Coiled-coil-helix-coiled-coil-helix domain-containing protein 7 (Chchd7), Rattus norvegicus

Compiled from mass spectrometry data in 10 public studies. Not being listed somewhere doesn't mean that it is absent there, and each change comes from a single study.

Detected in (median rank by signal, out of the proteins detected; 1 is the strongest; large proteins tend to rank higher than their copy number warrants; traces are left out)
* kidney tubules: rank 2000 of 5900 (1 study)
* atrial cardiomyocytes: rank 2400 of 4400 (1 study)
* glomerulus: rank 2800 of 6200 (1 study)
* heart left ventricle: rank 2300 of 3900 (1 study)
* heart: rank 2700 of 4400 (3 studies, 1900 to 4100)
* left ventricle: rank 3600 of 5400 (1 study)
* right ventricle: rank 3700 of 5300 (1 study)
* primitive heart tube: rank 4500 of 7100 (1 study)
* heart primordium: rank 4500 of 7200 (1 study)

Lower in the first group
* angiotumoroid (tumor cells plus microvascular fragments) vs tumor cell spheroid [angiotumoroids of primary rat breast tumor cells co-cultured with adipose-derived microvascular fragments in low-attachment culture vs spheroids of primary rat breast tumor cells grown in low-attachment culture]: 2.1x (n=4)
* angiotumoroid (tumor cells plus microvascular fragments) vs microvascular fragment spheroid [angiotumoroids of primary rat breast tumor cells co-cultured with adipose-derived microvascular fragments in low-attachment culture vs spheroids of rat adipose-derived microvascular fragments grown in low-attachment culture]: 2.1x (n=4)
* Tbx18 transduction vs GFP transduction [neonatal rat ventricular myocytes in culture]: 1.4x (n=5)

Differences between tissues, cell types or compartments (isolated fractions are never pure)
* right atrium vs right ventricle [heart tissue of rats]: 6.7x lower (n=3)